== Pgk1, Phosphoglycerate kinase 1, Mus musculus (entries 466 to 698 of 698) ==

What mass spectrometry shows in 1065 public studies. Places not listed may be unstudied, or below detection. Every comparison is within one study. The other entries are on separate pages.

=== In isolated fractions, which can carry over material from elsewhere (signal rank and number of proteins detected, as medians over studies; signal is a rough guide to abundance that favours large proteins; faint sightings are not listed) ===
- spleen macrophages, culture medium | #28 of 280 (1 study)
- bone marrow neutrophils, neutrophil extracellular traps (Mus musculus with SFTS virus) | #110 of 4200 (1 study)
- hippocampus, FACS-sorted mossy fiber synaptosomes | #85 of 2400 (1 study)
- 8661 pancreatic cancer cells, culture medium | #89 of 2600 (1 study)
- TKE2 cells, extracellular vesicles | #60 of 1200 (1 study)
- fibroblasts, culture medium | #78 of 1900 (2 studies, 64 to 92)
- dental epithelium, nucleus | #81 of 2000 (1 study)
- liver, extracellular vesicles | #67 of 1400 (1 study)
- hippocampus, synaptosomes | #110 of 3900 (6 studies, 57 to 160)
- skeletal muscle, myofibrillar fraction | #61 of 1100 (1 study)
- frontal cortex, synaptosomes | #100 of 3000 (1 study)
- hippocampus, synaptic membranes | #100 of 2900 (1 study)
- brain endothelial cells, extracellular vesicles | #140 of 4900 (1 study)
- SCLC cells, extracellular vesicles | #93 of 2300 (1 study)
- spinal cord, insoluble fraction | #120 of 3800 (1 study)
- B16-F1 cells, extracellular vesicles | #75 of 1500 (1 study)
- bone marrow-derived macrophages, extracellular vesicles | #58 of 830 (1 study)
- brain, mitochondria | #98 of 2400 (3 studies, 79 to 360)
- small intestinal epithelial cells, membranes | #160 of 6400 (1 study)
- brain, amyloid plaques | #50 of 610 (1 study)
- 4T1 cells, microvesicles | #45 of 460 (1 study)
- striatum, crude synaptosomes | #61 of 830 (1 study)
- B16-F1R2 cells, extracellular vesicles | #83 of 1500 (1 study)
- iKras PDAC cells, RNA-bound proteins (OOPS interface) | #100 of 2200 (1 study)
- HCA1 hepatocellular carcinoma cells, extracellular vesicles | #51 of 560 (1 study)
- mast cell intracellular traps, secretome | #46 of 440 (1 study)
- 3T3-J2 fibroblasts, culture medium | #73 of 1100 (1 study)
- cultured cancer cell lines, extracellular vesicles | #82 of 1400 (1 study)
- lung, soluble fraction | #97 of 1900 (1 study)
- cerebral cortex, synaptic fraction | #91 of 1700 (1 study)
- prefrontal cortex, synaptic membranes | #130 of 3100 (1 study)
- early differentiated embryonic stem cells, chromatin | #160 of 4200 (1 study)
- T cells, extracellular vesicles | #61 of 620 (1 study)
- striatum, extracellular vesicles | #69 of 790 (1 study)
- mesothelial cells, membranes | #190 of 6000 (1 study)
- 67NR cells, extracellular vesicles | #56 of 510 (1 study)
- mast cells, secretome | #46 of 340 (1 study)
- primary neurons, culture medium | #55 of 470 (1 study)
- 4T1 cells, small extracellular vesicles | #150 of 3300 (2 studies, 61 to 240)
- stem cells, chromatin | #180 of 4300 (1 study)
- brain, extracellular vesicles | #96 of 1300 (5 studies, 33 to 290)
- kidney, extracted fraction | #130 of 2300 (1 study)
- bone marrow, membranes | #260 of 8500 (1 study)
- pancreas, soluble fraction | #180 of 4000 (1 study)
- striatum, synaptic mitochondria | #95 of 1000 (1 study)
- 4T1 cells, big extracellular vesicles | #78 of 620 (1 study)
- lens, cytoskeleton | #44 of 200 (1 study)
- heart, membranes | #190 of 3800 (2 studies, 130 to 250)
- triceps brachii muscle, myofibrillar fraction | #68 of 460 (1 study)
- MC3T3-E1 osteoblasts, extracellular vesicles | #82 of 650 (1 study)
- skeletal muscle, integral membranes | #110 of 1100 (1 study)
- lung, insoluble fraction | #150 of 2000 (1 study)
- embryonic stem cells, chromatin | #210 of 3500 (5 studies, 77 to 910)
- E0771 LM2 cells, plasma membrane | #200 of 3300 (1 study)
- MC3T3-E1 cells, matrix vesicles | #140 of 1600 (1 study)
- striatum synaptosomes, synaptosomes | #180 of 2500 (1 study)
- GT1-7 cells, light organelle pellet | #220 of 3500 (1 study)
- forebrain, integral membranes | #170 of 1900 (1 study)
- primary hepatocytes, insoluble fraction | #180 of 2200 (1 study)
- intestinal organoids, mitochondria | #200 of 2700 (1 study)
- striatum, synaptic membranes | #200 of 2700 (2 studies, 190 to 220)
- pancreatic cancer cell lines, culture medium | #100 of 650 (1 study)
- K7M2 cells, extracellular vesicles | #110 of 700 (1 study)
- mouse embryonic fibroblasts, extracellular vesicles | #71 of 280 (1 study)
- Neuro-2a cells, soluble fraction | #160 of 1300 (1 study)
- dermal fibroblasts, extracellular matrix | #70 of 250 (1 study)
- RAW264.7 cells, phagosomes | #240 of 2800 (1 study)
- reprogrammed hepatocytes, culture medium | #190 of 1700 (1 study)
- dermal fibroblasts, culture medium | #160 of 1200 (2 studies, 110 to 210)
- brain, membranes | #290 of 3700 (4 studies, 22 to 430)
- primary hepatocytes, culture medium | #250 of 2900 (1 study)
- skeletal muscle, insoluble fraction | #210 of 1800 (1 study)
- RAW264.7 cells, extracellular vesicles | #160 of 930 (1 study)
- tail tendon, soluble fraction | #290 of 2600 (1 study)
- pancreatic ductal adenocarcinoma cells, integrin adhesion complexes | #120 of 420 (1 study)
- hepatic stellate cells, membranes | #390 of 3900 (1 study)
- B16-F10 cells, protein aggregates | #230 of 1400 (1 study)
- RAW264.7 cells, exosomes | #180 of 790 (1 study)
- GT1-7 cells, mitochondria | #370 of 3400 (1 study)
- heart, mitochondria | #300 of 2000 (3 studies, 200 to 340)
- sciatic nerve, myelin | #210 of 1000 (1 study)
- brain, myelin | #270 of 1600 (1 study)
- induced regulatory T cells, cell surface | #330 of 2400 (1 study)
- bone marrow-derived macrophages, phagosomes | #330 of 2100 (1 study)
- brain, nucleus | #400 of 3100 (1 study)
- brown adipose tissue, mitochondria | #270 of 1300 (4 studies, 240 to 300)
- embryonic stem cells, acid-extracted histones | #280 of 1200 (1 study)
- testis, 80S ribosomes | #310 of 1400 (1 study)
- embryonic stem cells, nuclear extract | #500 of 3200 (2 studies, 250 to 750)
- liver, mitochondria | #420 of 2200 (3 studies, 150 to 600)
- C2C12 cells, nucleus | #710 of 5800 (1 study)
- cerebral cortex, synaptic membranes | #310 of 1100 (1 study)
- embryonic stem cells, nucleus | #630 of 4200 (3 studies, 29 to 720)
- liver, nucleus | #590 of 2800 (1 study)
- kidney, integral membranes | #470 of 1700 (1 study)
- hippocampus, autophagic vesicles | #480 of 1800 (1 study)
- brown adipocytes, mitochondria | #660 of 3200 (1 study)
- embryonic stem cells, mitotic chromosomes | #670 of 3100 (1 study)
- J774 macrophages, light membranes | #670 of 3100 (1 study)
- lung, integral membranes | #570 of 2200 (1 study)
- lung, extracellular vesicles | #730 of 2600 (1 study)
- pluripotent stem cells, chromatin | #1100 of 5600 (1 study)

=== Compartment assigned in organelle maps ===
- cytosol | E14TG2a cells, RAW264.7 cells

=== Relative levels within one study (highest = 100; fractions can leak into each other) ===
- skeletal muscle 100, telencephalon 60, liver 56, kidney 56, down to spleen 37
- thymus 100, kidney 84, spleen 65, lung 29
- 4-cell embryo 100, late 2-cell embryo 98, 8-cell embryo 90, morula 87, down to blastocyst 36
- skeletal muscle 100, muscle-tendon junction 70, tendon 29
- cultured microglia 100, BV-2 cells 50, microglia 18
- skeletal muscle 100, heart 26, brain 15, kidney 14, down to small intestine 5
- dorsal spinal cord 100, sciatic nerve 94, paw skin 63, dorsal root ganglion 34
- fractions of neural stem cells: cytosol 100, whole 54, nucleus 7

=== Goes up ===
- Lactobacillus reuteri lysate vs untreated, day 2 of differentiation, in 3T3-L1 adipocytes differentiated in culture: 1.6-fold (n=4)
- Lactobacillus reuteri lysate vs untreated, day 8 of differentiation, in 3T3-L1 adipocytes differentiated in culture: 1.7-fold (n=4)
- day 17 vs day 15, in amniotic fluid of mouse fetuses: 5.7-fold (n=3)
- activated vs naive, in primary B cells from mouse lymph nodes: 1.5-fold (n=3)
- TLR9 ligand added vs none, in wild-type B cells stimulated with anti-IgM and anti-CD40, in splenic CD23+ B cells from mice, purified and stimulated in vitro: 1.9-fold (n=4)
- TLR9 ligand added vs none, in Rock1 knockout B cells stimulated with anti-IgM and anti-CD40, in splenic CD23+ B cells from mice, purified and stimulated in vitro: 2-fold (n=4)
- anti-CD40 + IL-4 (40 h) vs naive, in B cells purified from lymph nodes of adult C57BL/6 mice: 2.3-fold (n=3)
- anti-IgM (40 h) vs naive, in B cells purified from lymph nodes of adult C57BL/6 mice: 3-fold (n=3)
- anti-IgM + anti-CD40 (40 h) vs naive, in B cells purified from lymph nodes of adult C57BL/6 mice: 4.8-fold (n=3)
- anti-IgM + anti-CD40 + IL-4 (40 h) vs naive, in B cells purified from lymph nodes of adult C57BL/6 mice: 4.7-fold (n=3)
- anti-IgM + IL-4 (40 h) vs naive, in B cells purified from lymph nodes of adult C57BL/6 mice: 3.9-fold (n=3)
- FOXO inhibitor vs none, both under mTOR inhibitor for 5 days, in single pre-implantation mouse embryos: 1.7-fold (n=4)
- Candida albicans infection vs naive, in wild-type mice, in blood plasma of C57BL/6J wild-type mice: 10-fold (n=6)
- yeast infection (72 h) vs naive, in wild-type mice, in blood plasma of 8-week-old C57BL/6J wild-type mice: 10-fold (n=6)
- 5 days after Trypanosoma brucei brucei infection vs before infection, in haptoglobin-knockout mice, in blood plasma of haptoglobin-knockout mice: 2.7-fold (n=4)
- malaria-associated ARDS at 7 days post-infection vs uninfected control, in TCA/acetone-precipitated serum of adult male DBA/2 mice: 6.2-fold (n=4)
- 4 weeks vs 1 week of age, in brain of C57BL/6J mice: 2.5-fold (n=9)
- cold (6 °C) for 7 days vs thermoneutrality (30 °C), in crude mitochondrial fraction from brown adipose tissue of adult mice: 2.5-fold (n=3)
- DSS colitis day 80 vs healthy, in decellularized extracellular matrix of colon from mice: 2.6-fold (n=5)
- Dmxl1 and Dmxl2 double knockout vs control sgRNA, in conditioned Opti-MEM medium (secretome) of doxycycline-induced Cas9 mouse embryonic fibroblasts: 1.5-fold (n=5)
- serum/LIF steady state vs 2iL ground state, in mouse E14Tg2a embryonic stem cells: 1.7-fold (n=3)
- 2iL to serum/LIF for 7 days vs 2iL, in mouse E14Tg2a embryonic stem cells: 1.6-fold (n=3)
- CHIR99021 only (PD0325901 withdrawn) for 3 days vs 2iL, in mouse E14Tg2a embryonic stem cells: 1.7-fold (n=3)
- hypoxia (2% O2, 48 h) vs normoxia (20% O2), in mouse E14 embryonic stem cells cultured without feeders: 2-fold (n=2)
- hypoxia (2% O2, 7 days) vs normoxia (20% O2), in mouse E14 embryonic stem cells cultured without feeders: 2.3-fold (n=2)
- wild-type LSD1 rescue vs Lsd1 knockout, in mouse CCE embryonic stem cells: 1.5-fold (n=4)
- catalytic-mutant LSD1 (A540E/K662A) rescue vs Lsd1 knockout, in mouse CCE embryonic stem cells: 1.6-fold (n=4)
- 4 weeks high-fat diet then 4 weeks chow vs 8 weeks regular chow, in epididymal visceral white adipose tissue of mice: 1.5-fold (n=5)
- medium from Atg7 knockout adipocytes vs medium from wild type adipocytes, both on high-fat diet, in medium conditioned for 24 h by gonadal white adipose tissue adipocytes from high-fat-diet-fed mice: 2-fold (n=4)
- differentiated enterocyte-like state (Wnt inhibition with IWP-2) vs crypt-like state (Wnt stimulation with CHIR99021), in culture medium of mini-gut organoids grown from mouse Lgr5+ intestinal stem cells: 3.4-fold (n=2)
- 4 weeks vs 1 week of age, in kidney of C57BL/6J mice: 2.4-fold (n=10)
- postnatal day 1 vs embryonic day 15.5, wild type, in whole lenses of postnatal day 1 C57BL/6J mice vs whole lenses of embryonic day 15.5 C57BL/6J mice: 1.8-fold (n=3)
- Apc/Smad4 intestinal cancer cachexia vs wild-type littermates, females, in liver of C57BL/6N-background mice: 1.5-fold (n=2)
- 450 mOsm/l medium vs 350 mOsm/l control, both at 37 °C, in quiescent primary lung fibroblasts from mice, grown to confluence in culture: 1.3-fold (n=2)
- Neisseria OMVs (50 µg/mL, 24 h) vs PBS, in mouse macrophages in culture: 1.6-fold (n=3)
- IL-4 and IL-33 vs untreated, in cultured primary mouse mast cells: 1.7-fold (n=4)
- IgE, IL-4 and IL-33 vs untreated, in cultured primary mouse mast cells: 1.7-fold (n=4)
- day 21 vs day 7 of osteogenic differentiation, in matrix vesicles isolated from extracellular matrix of MC3T3-E1 mouse osteoblast cultures: 1.7-fold (n=3)
- APP NL-G-F knock-in vs wild type, 12 months old, in CD11b-positive microglia isolated from cerebrum of mice: 2.1-fold (n=3)
- Erk1 R84H vs wild-type Erk1, day 3, in NIH3T3 mouse fibroblast stable clones expressing human Erk1: 1.5-fold (n=3)
- IFN-γ activation vs resting, in phagosomes isolated from RAW264.7 mouse macrophages: 3.4-fold (n=3)
- activated (CD11a-positive) vs control (CD11a-negative) CD4+ T cells, in wild-type mice, in flow-sorted splenic CD4+ T cells from Plasmodium chabaudi-infected mice at day 6 of infection: 1.7-fold (n=3)
- activated (CD11a-positive) vs control (CD11a-negative) CD4+ T cells, in P2rx7 knockout mice, in flow-sorted splenic CD4+ T cells from Plasmodium chabaudi-infected mice at day 6 of infection: 1.5-fold (n=3)
- cold (5 °C) vs thermoneutral (30 °C), 3 weeks, in subcutaneous white adipose tissue of male C57BL/6J mice: 2.1-fold (n=5)
- corneal abrasion (18 h) vs basal, in Pax6+/- mutant mice, in tears of adult male mice: 2-fold (n=5)

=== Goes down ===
- low-quality vs standard-quality feeder layer, medium at 16 h, in conditioned medium of lethally irradiated mouse 3T3-J2 fibroblast feeder cells: 1.9-fold (n=3)
- blastocyst vs full-grown oocyte, in blastocysts from C57BL/6J female x PWK/PhJ male mice, cultured in vitro from 8-cell embryos vs full-grown oocytes of C57BL/6J female mice: 2.4-fold (n=2)
- Zbed6 knockout vs wild type, in C2C12 mouse myoblast cells: 2.4-fold
- insulin (10 nM, 6 h) vs untreated, in conditioned serum-free medium of differentiated C2C12 myotubes: 1.7-fold (n=5)
- CD3/CD28 activation for 24 h vs non-stimulated, empty vector, in primary CD4+ T cells from mice transduced with an empty vector: 1.7-fold (n=4)
- CD3/CD28 activation for 48 h vs non-stimulated, empty vector, in primary CD4+ T cells from mice transduced with an empty vector: 1.9-fold (n=4)
- NAE1 knockout vs wild type, in activated CD8+ T cells from mice: 1.8-fold (n=4)
- neonatal vs normal-hearing adult, in cochleae of male BALB/c mice vs cochleae of adult male BALB/c mice: 1.9-fold (n=3)
- wild-type C. rodentium-attached cells (6 dpi) vs uninfected, in EpCAM+ colonic epithelial cells sorted from distal colon of C57BL/6 mice: 2.7-fold (n=3)
- CRM12 C. rodentium-attached cells (6 dpi) vs uninfected, in EpCAM+ colonic epithelial cells sorted from distal colon of C57BL/6 mice: 2.5-fold (n=3)
- C. rodentium-attached vs non-attached cells, wild-type infection at 6 dpi, in EpCAM+ colonic epithelial cells sorted from distal colon of C57BL/6 mice: 1.8-fold (n=3)
- C. rodentium-attached vs non-attached cells, CRM12 infection at 6 dpi, in EpCAM+ colonic epithelial cells sorted from distal colon of C57BL/6 mice: 1.8-fold (n=3)
- oxaliplatin (50 uM, 48 h) vs vehicle, in cultured dorsal root ganglion explants of adult wild-type mice: 1.5-fold (n=4)
- CYLD-deficient vs wild-type, day 3 of reprogramming, in mouse embryonic fibroblasts and early iPSC colonies during reprogramming with Yamanaka factors: 2.4-fold (n=3)
- CYLD-deficient vs wild-type, day 4 of reprogramming, in mouse embryonic fibroblasts and early iPSC colonies during reprogramming with Yamanaka factors: 3.1-fold (n=3)
- XO vs XX wild type, in female 1.8 XX mouse embryonic stem cells: 1.6-fold (n=6)
- 2i + LIF medium vs serum + LIF medium, in chromatin purified by SPACE from 46C mouse embryonic stem cells: 1.7-fold (n=2)
- 2i + LIF medium vs serum + LIF medium, in 46C mouse embryonic stem cells: 1.6-fold (n=2)
- Lsd1 knockout vs wild type, in mouse CCE embryonic stem cells: 1.5-fold (n=4)
- epiblast-like cells (48 h differentiation) vs naive embryonic stem cells, both wild type, in epiblast-like cells differentiated for 48 h from mouse J1 embryonic stem cells vs naive mouse J1 embryonic stem cells cultured in 2i/LIF: 1.5-fold (n=3)
- COX10 knockout vs wild type, in gastrocnemius muscle of adult male mice: 2.1-fold (n=3)
- 72 h vs 0 h, in mouse embryonic stem cell-derived gastruloids: 1.6-fold (n=3)
- wild-type Citrobacter rodentium infection vs uninfected, in intestinal epithelial cells isolated from the colon of mice: 1.4-fold (n=2)
- hymeglusin vs untreated control, in mouse small intestinal organoids grown in culture: 2-fold (n=3)
- unilateral ureteral obstruction vs sham operation, in kidney of adult mice: 2.2-fold (n=5)
- DEN-induced tumor vs saline-treated liver, in mitochondria isolated from liver of adult C3H/HeJ mice: 1.6-fold (n=8)
- 32 °C vs 37 °C, both in 350 mOsm/l medium, in quiescent primary lung fibroblasts from mice, grown to confluence in culture: 1.4-fold (n=2)
- Ndufs4 knockout vs non-targeting control, in allograft tumors of mouse melanoma cells grown in C57BL/6 mice: 2-fold (n=4)
- DMXAA (4 h) vs DMSO, in serum-free conditioned medium of mouse RAW264.7 macrophage cells: 1.8-fold (n=3)

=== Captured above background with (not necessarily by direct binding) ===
- CD6-Strep-tag pull-down vs untagged wild-type control, both treated 300 s with pervanadate, in Strep-Tactin pull-downs from long-term expanded primary CD4+ T cells of C57BL/6 mice: 4.5-fold (n=9)
- anti-GR pull-down vs IgG pull-down, in wild-type cells, in anti-GR ChIP pull-downs from mouse embryonic fibroblasts: 2.4-fold (n=3)
- DPPA3-FLAG anti-FLAG pull-down vs control IgG, in anti-FLAG pull-downs from formaldehyde-crosslinked doxycycline-inducible Dppa3-FLAG mouse embryonic stem cells: 13-fold (n=3)
- EGFP-Fis1 pull-down vs EGFP-OMP25 pull-down, in anti-GFP pull-downs from mouse fibroblasts expressing EGFP-tagged bait: 3-fold (n=3)
- APEX2-CCNF biotinylation with biotin-phenol vs without biotin-phenol, in streptavidin pull-downs from mouse N2a cells stably expressing myc-APEX2-CCNF: 25-fold (n=3)
- TMEM192-3xHA anti-HA LysoIP vs untagged background, cells expressing human APOE3, in anti-HA lysosome immunoprecipitates from mouse Neuro-2a neuroblastoma cells: 14-fold (n=3)
- TMEM192-3xHA anti-HA LysoIP vs untagged background, cells expressing human APOE4, in anti-HA lysosome immunoprecipitates from mouse Neuro-2a neuroblastoma cells: 6.2-fold (n=3)
- gamma1-COP-ultraID pull-down vs Ago2-ultraID pull-down, mock-treated, in streptavidin pull-downs from mouse P19 cells expressing gamma1-COP-ultraID vs streptavidin pull-downs from mouse P19 cells expressing ultraID-Ago2: 3.4-fold (n=3)
- gamma2-COP-ultraID pull-down vs Ago2-ultraID pull-down, mock-treated, in streptavidin pull-downs from mouse P19 cells expressing gamma2-COP-ultraID vs streptavidin pull-downs from mouse P19 cells expressing ultraID-Ago2: 2.6-fold (n=3)

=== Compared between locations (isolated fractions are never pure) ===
- MoVes vs large EVs, in extracellular vesicles from mouse 4T1 breast cancer cells: 2.3-fold lower (n=3)
- MDVs vs parental mitochondria, PINK1 wild-type, in Mus musculus brain: 4.7-fold lower (n=3)
- MDVs vs parental mitochondria, PINK1 knockout, in Mus musculus brain: 5.7-fold lower (n=3)
- pericentric heterochromatin vs whole nuclei, brain, in Mus musculus brain: quantified only in brain nuclei (n=3)
- brain capillary fraction vs whole brain lysate, in Mus musculus: 5-fold lower (n=4)
- isolated brain endothelial cells vs full brain tissue, in Mus musculus: 2.5-fold lower (n=4)
- GFP-positive interneurons vs GFP-negative cells, both sham, in Mus musculus: 2.6-fold lower (n=6)
- dorsal spinal cord vs dorsal root ganglia, in Mus musculus: 2.9-fold higher (n=6)
- heart vs skeletal muscle, in Mus musculus: 1.9-fold lower (n=4)
- kidney vs liver, ZT4, in Mus musculus nuclear extract: 1.9-fold higher (n=3)
- kidney vs liver, ZT7, in Mus musculus nuclear extract: 2-fold higher (n=3)
- left atrium vs left ventricle, in heart tissue of mice: 1.5-fold lower (n=3)
- lobule layer 8 vs lobule layer 1, in hepatocytes sorted by CD73 and E-cadherin from mouse liver: 1.5-fold higher (n=5)
- lung vs kidney, in Mus musculus: 3.2-fold lower (n=3)
- lung vs liver, in Mus musculus membranes: 16-fold lower (n=3)
- lung vs liver, ZT10, in Mus musculus nuclear extract: 4.9-fold lower (n=3)
- nucleus vs whole cell input, in mouse neural stem cells: 7.1-fold lower (n=4)
- nucleus vs cytosol, in mouse neural stem cells: 13-fold lower (n=4)
- sorted mast cells vs total peritoneal exudate cells, in Mus musculus: 1.5-fold higher (n=6)
- pDC vs cDC1, in Mus musculus: 1.6-fold lower (n=4)
- right atrium vs right ventricle, in heart tissue of mice: 1.6-fold lower (n=3)
- type IIb vs type I fibers, in myosin-heavy-chain-immunolabeled, laser-microdissected skeletal muscle fibers from soleus and tibialis anterior of wild-type mice: 4-fold higher (n=15)
- epithelial cell-enriched fraction vs whole jejunum tissue, in Mus musculus: 1.9-fold lower (n=9)
- tendon vs central muscle, in soleus muscle of mice, dissected into parts: 3.5-fold lower (n=4)
- tendon vs muscle-tendon junction, in soleus muscle of mice, dissected into parts: 2.8-fold lower (n=4)

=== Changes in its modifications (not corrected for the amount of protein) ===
- S203 phosphorylation (P09411): chronic insulin vs untreated, both insulin-stimulated, in mouse 3T3-L1 adipocytes differentiated in culture: 1.6-fold higher (n=4)
- S203 phosphorylation (P09411): dexamethasone vs untreated, both insulin-stimulated, in mouse 3T3-L1 adipocytes differentiated in culture: 1.7-fold lower (n=4)
- S203 phosphorylation (P09411): TNF vs untreated, both insulin-stimulated, in mouse 3T3-L1 adipocytes differentiated in culture: 1.8-fold lower (n=4)
- S203 phosphorylation (P09411): 32 °C vs 37 °C, both in 350 mOsm/l medium, in quiescent primary lung fibroblasts from mice, grown to confluence in culture: 1.4-fold lower (n=2)
- S354 phosphorylation (P09411): chronic insulin vs untreated, both insulin-stimulated, in mouse 3T3-L1 adipocytes differentiated in culture: 1.5-fold higher (n=4)
- S354 phosphorylation (P09411): EPO vs untreated, wild-type JAK2, in mouse Ba/F3 pro-B cells expressing JAK2: 2.2-fold higher (n=4)
- S415 phosphorylation (P09411): BVD-523 vs no inhibitor, Erk1 R84S, day 3, in mouse NIH3T3 cell clones stably expressing human Erk1: 2.6-fold higher (n=3)
- T243 phosphorylation (P09411): insulin (100 nM, 10 min) vs no insulin, in chronic insulin-treated cells, in mouse 3T3-L1 adipocytes differentiated in culture: 5.7-fold lower (n=4)
- Y196 phosphorylation (P09411): TCR stimulation (15 s) vs unstimulated, in short-term expanded primary CD4+ T cells from mouse lymph nodes and spleen: 1.7-fold lower (n=3)
- Y196 phosphorylation (P09411): TCR stimulation (30 s) vs unstimulated, in short-term expanded primary CD4+ T cells from mouse lymph nodes and spleen: 2.7-fold lower (n=3)
- Y196 phosphorylation (P09411): TCR stimulation (120 s) vs unstimulated, in short-term expanded primary CD4+ T cells from mouse lymph nodes and spleen: 2.2-fold lower (n=3)
- Y196 phosphorylation (P09411): full-length Fgfr2 overexpression vs GFP, in mouse NMuMG mammary epithelial cells stably expressing the indicated construct: quantified only in Fgfr2-FL (n=4)
- Y196 phosphorylation (P09411): Fgfr2 lacking exon 18 overexpression vs GFP, in mouse NMuMG mammary epithelial cells stably expressing the indicated construct: quantified only in Fgfr2-dE18 (n=4)
- Y196 phosphorylation (P09411): Fgfr2 lacking exon 18 fused to Bicc1 vs full-length Fgfr2 fused to Bicc1, in mouse NMuMG mammary epithelial cells stably expressing the indicated construct: 2.2-fold higher (n=3)